LOC608055 – Uncharacterized protein in Canis lupus

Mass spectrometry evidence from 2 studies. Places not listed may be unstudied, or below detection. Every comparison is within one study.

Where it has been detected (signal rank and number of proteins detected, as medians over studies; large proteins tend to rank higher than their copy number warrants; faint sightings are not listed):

- mammary tumor	no. 290 of 2000 (1 study)

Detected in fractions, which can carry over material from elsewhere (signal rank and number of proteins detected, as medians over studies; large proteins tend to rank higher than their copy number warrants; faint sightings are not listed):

- distal colon, mucus	no. 550 of 3600 (1 study)
- proximal colon, mucus	no. 560 of 3200 (1 study)
- duodenum, mucus	no. 580 of 3300 (1 study)
- jejunum, mucus	no. 590 of 3500 (1 study)
- ileum, mucus	no. 670 of 3100 (1 study)